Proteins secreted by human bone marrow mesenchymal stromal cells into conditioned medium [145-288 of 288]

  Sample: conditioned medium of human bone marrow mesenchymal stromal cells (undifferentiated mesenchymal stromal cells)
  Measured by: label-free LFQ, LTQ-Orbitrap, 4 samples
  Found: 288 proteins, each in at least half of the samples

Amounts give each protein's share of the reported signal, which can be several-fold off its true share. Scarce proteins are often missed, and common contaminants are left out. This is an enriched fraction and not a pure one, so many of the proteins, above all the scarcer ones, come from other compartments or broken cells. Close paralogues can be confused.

NID2: 170 ppm, found in 3 of 4, annotated in: secreted and extracellular space; CCN1: 170 ppm, found in 3 of 4, annotated in: secreted; TXNDC5: 170 ppm, found in 3 of 4, annotated in: endoplasmic reticulum; DAG1: 160 ppm, found in 3 of 4, annotated in: secreted and extracellular space; IGFBP3: 150 ppm, annotated in: secreted and nucleus; HSPB1: 150 ppm, found in 3 of 4, annotated in: cytoplasm and nucleus; PLS3: 150 ppm, annotated in: cytoplasm; MYL6: 150 ppm; CDH2: 150 ppm, annotated in: cell membrane and sarcolemma; FKBP10: 140 ppm, annotated in: endoplasmic reticulum.
CD248: 140 ppm, annotated in: membrane; CLSTN1: 140 ppm, annotated in: postsynaptic cell membrane and endoplasmic reticulum; EFEMP2: 140 ppm, annotated in: secreted and extracellular space; ADAM9: 130 ppm, found in 3 of 4, annotated in: cell membrane and secreted; GPI: 130 ppm, found in 3 of 4, annotated in: cytoplasm and secreted; GOLM1: 130 ppm, annotated in: Golgi; PRDX6: 130 ppm, annotated in: cytoplasm and lysosome; NUCB2: 130 ppm, found in 3 of 4, annotated in: Golgi and membrane; PLOD2: 130 ppm, found in 3 of 4, annotated in: rough endoplasmic reticulum membrane; SET/SETSIP: 130 ppm, found in 3 of 4, annotated in: cytoplasm and cytosol.
CDH11: 120 ppm, annotated in: cell membrane; RACK1: 120 ppm, found in 3 of 4, annotated in: cell membrane and cytoplasm; YBX1/YBX3: 120 ppm, annotated in: cytoplasm and nucleus; EEF1B2: 120 ppm, found in 3 of 4; GPC1: 120 ppm, found in 3 of 4, annotated in: cell membrane and endosome; PRSS23: 110 ppm, annotated in: secreted; HMGB1: 110 ppm, annotated in: nucleus and chromosome; EDIL3: 110 ppm, annotated in: secreted; TAGLN2: 110 ppm; TXN: 110 ppm, found in 3 of 4, annotated in: nucleus and cytoplasm.
DBI: 99 ppm, found in 3 of 4, annotated in: endoplasmic reticulum and Golgi; EMILIN1: 99 ppm, found in 3 of 4, annotated in: secreted and extracellular space; PSMA7/PSMA8: 99 ppm, found in 3 of 4, annotated in: cytoplasm and nucleus; MYDGF: 96 ppm, found in 3 of 4, annotated in: secreted and endoplasmic reticulum; YWHAB: 96 ppm, annotated in: cytoplasm and melanosome; CCDC80: 94 ppm, annotated in: secreted and extracellular space; FLNB: 84 ppm, found in 3 of 4, annotated in: cytoplasm and cell cortex; CLU: 81 ppm, annotated in: secreted and cytoplasm; RPS27A: 81 ppm, annotated in: cytoplasm and nucleus; BASP1: 81 ppm, annotated in: cell membrane and cell projection.
ACTR3: 80 ppm, found in 3 of 4, annotated in: cytoplasm and cytoskeleton; INHBA: 80 ppm, annotated in: secreted; NID1: 77 ppm, annotated in: secreted and extracellular space; PTGDS: 76 ppm, found in 3 of 4, annotated in: rough endoplasmic reticulum and nucleus; BMP1: 76 ppm, found in 3 of 4, annotated in: Golgi and secreted; PSMA6: 73 ppm, found in 3 of 4, annotated in: cytoplasm and nucleus; NCL: 73 ppm, found in 2 of 4, annotated in: nucleus and nucleolus; FKBP1A: 71 ppm, found in 2 of 4, annotated in: cytoplasm and cytosol; RPL12: 71 ppm, found in 3 of 4, annotated in: cytoplasm; FST: 70 ppm, found in 3 of 4, annotated in: secreted and nucleus.
MAP1B: 70 ppm, found in 3 of 4, annotated in: cytoplasm and cytoskeleton; GSN: 70 ppm, annotated in: cytoplasm and cytoskeleton; TNC: 69 ppm, found in 3 of 4, annotated in: secreted and extracellular space; APP: 67 ppm, found in 3 of 4, annotated in: cell membrane and membrane; HSPA4: 67 ppm, found in 3 of 4, annotated in: cytoplasm; RPS12: 67 ppm, annotated in: cytoplasm and nucleus; PSMA5: 64 ppm, found in 3 of 4, annotated in: cytoplasm and nucleus; TBCA: 63 ppm, found in 2 of 4, annotated in: cytoplasm and cytoskeleton; TUBB4B/TUBB4A: 61 ppm, found in 3 of 4, annotated in: cytoplasm and cytoskeleton; MFAP5: 59 ppm, found in 3 of 4, annotated in: secreted and extracellular space.
S100A6: 58 ppm, found in 3 of 4, annotated in: nucleus and cytoplasm; AHNAK: 56 ppm, found in 3 of 4, annotated in: nucleus; CTSZ: 56 ppm, found in 2 of 4, annotated in: lysosome; TXNRD1: 55 ppm, found in 3 of 4, annotated in: cytoplasm and nucleus; EEF1G: 54 ppm, found in 3 of 4; PNP: 52 ppm, found in 3 of 4, annotated in: cytoplasm; YWHAQ: 52 ppm, found in 2 of 4, annotated in: cytoplasm; MARCKS: 51 ppm, annotated in: cell membrane and cytoplasm; RPS8: 50 ppm, found in 3 of 4, annotated in: cytoplasm and membrane; HMGA1: 49 ppm, found in 3 of 4, annotated in: nucleus and chromosome.
RPSA: 48 ppm, annotated in: cell membrane and cytoplasm; CSTB: 47 ppm, found in 2 of 4, annotated in: cytoplasm and nucleus; MTPN: 47 ppm, found in 3 of 4, annotated in: cytoplasm and nucleus; CLTC: 47 ppm, found in 2 of 4, annotated in: cytoplasmic vesicle membrane and membrane; S100A11: 47 ppm, found in 2 of 4, annotated in: cytoplasm and nucleus; TXNDC17: 44 ppm, found in 3 of 4, annotated in: cytoplasm; CPA4: 43 ppm, found in 2 of 4, annotated in: secreted; GANAB: 41 ppm, found in 2 of 4, annotated in: endoplasmic reticulum and Golgi; PSMA4: 40 ppm, found in 2 of 4, annotated in: cytoplasm and nucleus; RPL5: 39 ppm, found in 3 of 4, annotated in: cytoplasm and nucleus.
EIF5A/EIF5AL1/EIF5A2: 39 ppm, found in 2 of 4, annotated in: cytoplasm and nucleus; UBE2L3: 37 ppm, found in 3 of 4, annotated in: nucleus and cytoplasm; TUBA1A/TUBA3E: 37 ppm, found in 3 of 4, annotated in: cytoplasm and cytoskeleton; PLEC: 35 ppm, annotated in: cytoplasm and cytoskeleton; MRC2: 35 ppm, found in 3 of 4, annotated in: membrane; HDGF: 35 ppm, found in 2 of 4, annotated in: nucleus and cytoplasm; ACLY: 34 ppm, found in 2 of 4, annotated in: cytoplasm and cytosol; SDF4: 34 ppm, found in 2 of 4, annotated in: Golgi and cytoplasm; PSMB5: 34 ppm, found in 2 of 4, annotated in: cytoplasm and nucleus; MFGE8: 33 ppm, found in 2 of 4, annotated in: membrane and secreted.
IGFBP2: 33 ppm, found in 3 of 4, annotated in: secreted; ARPC1B: 32 ppm, found in 3 of 4, annotated in: cytoplasm and cytoskeleton; H4C1: 32 ppm, found in 2 of 4, annotated in: nucleus and chromosome; HEXB: 32 ppm, found in 2 of 4, annotated in: lysosome and cytoplasmic vesicle; RRBP1: 31 ppm, found in 2 of 4, annotated in: endoplasmic reticulum; HNRNPK: 29 ppm, found in 2 of 4, annotated in: cytoplasm and nucleus; CLIC1: 29 ppm, found in 3 of 4, annotated in: nucleus and cytoplasm; PSMA1: 29 ppm, found in 3 of 4, annotated in: cytoplasm and nucleus; ARPC4: 28 ppm, found in 2 of 4, annotated in: cytoplasm and cytoskeleton; RNH1: 28 ppm, found in 2 of 4, annotated in: cytoplasm and nucleus.
RPS3: 27 ppm, found in 2 of 4, annotated in: cytoplasm and nucleus; ALDOC: 26 ppm, found in 2 of 4; ZYX: 26 ppm, found in 2 of 4, annotated in: cytoplasm and cytoskeleton; YWHAG: 26 ppm, found in 3 of 4, annotated in: cytoplasm and cytosol; GDI1: 26 ppm, found in 2 of 4, annotated in: cytoplasm and Golgi; PSMB2: 25 ppm, found in 2 of 4, annotated in: cytoplasm and nucleus; LXN: 24 ppm, found in 2 of 4, annotated in: cytoplasm; FBLN2: 23 ppm, found in 2 of 4, annotated in: secreted and extracellular space; SPTAN1: 22 ppm, found in 2 of 4, annotated in: cytoplasm and cytoskeleton; S100A9: 22 ppm, found in 2 of 4, annotated in: secreted and cytoplasm.
MANF: 22 ppm, found in 2 of 4, annotated in: secreted and endoplasmic reticulum; MFAP2: 21 ppm, found in 3 of 4, annotated in: secreted and extracellular space; INS/INS-IGF2: 21 ppm, found in 2 of 4, annotated in: secreted; CLIC4: 20 ppm, found in 2 of 4, annotated in: cytoplasm and cytoskeleton; AKR1A1: 20 ppm, found in 2 of 4, annotated in: cytoplasm and cytosol; PRNP: 20 ppm, found in 2 of 4, annotated in: cell membrane and Golgi; ABI3BP: 20 ppm, found in 2 of 4, annotated in: secreted; DDB1: 20 ppm, found in 2 of 4, annotated in: cytoplasm and nucleus; PPIC: 20 ppm, found in 2 of 4, annotated in: cytoplasm; FDPS: 19 ppm, found in 2 of 4, annotated in: cytoplasm.
SSC5D: 18 ppm, annotated in: secreted and cytoplasm; PSMA2: 18 ppm, found in 2 of 4, annotated in: cytoplasm and nucleus; AXL: 18 ppm, found in 2 of 4, annotated in: cell membrane; DPP3: 17 ppm, found in 2 of 4, annotated in: cytoplasm and cytosol; THY1: 17 ppm, found in 2 of 4, annotated in: cell membrane; PSMB4: 17 ppm, found in 2 of 4, annotated in: cytoplasm and nucleus; DPYSL2: 17 ppm, found in 2 of 4, annotated in: cytoplasm and cytosol; SPTBN1: 16 ppm, found in 2 of 4, annotated in: cytoplasm and cytoskeleton; GLUD1/GLUD2: 16 ppm, found in 2 of 4, annotated in: mitochondrion and endoplasmic reticulum; TLN1: 15 ppm, found in 2 of 4, annotated in: cell projection and ruffle membrane.
MAP4: 15 ppm, found in 2 of 4, annotated in: cytoplasm and cytoskeleton; RNASE4: 15 ppm, found in 2 of 4, annotated in: secreted; LRP1: 14 ppm, found in 3 of 4, annotated in: cell membrane and membrane; FH: 14 ppm, found in 2 of 4, annotated in: mitochondrion and cytoplasm; CTSD: 11 ppm, found in 2 of 4, annotated in: lysosome and melanosome; CD59: 11 ppm, found in 2 of 4, annotated in: cell membrane and secreted; ARPC5: 10 ppm, found in 2 of 4, annotated in: cytoplasm and cytoskeleton; TTN: 10 ppm, found in 2 of 4, annotated in: cytoplasm and nucleus; BTD: 10 ppm, found in 2 of 4, annotated in: secreted and extracellular space; LASP1: 9.1 ppm, found in 2 of 4, annotated in: cytoplasm and cell cortex.
EEF1D: 8.1 ppm, found in 2 of 4, annotated in: nucleus; CLEC11A: 7.9 ppm, found in 2 of 4, annotated in: cytoplasm and secreted; NRP1: 6.5 ppm, found in 2 of 4, annotated in: secreted and mitochondrion; HSPA1A: 3.3 ppm, found in 2 of 4.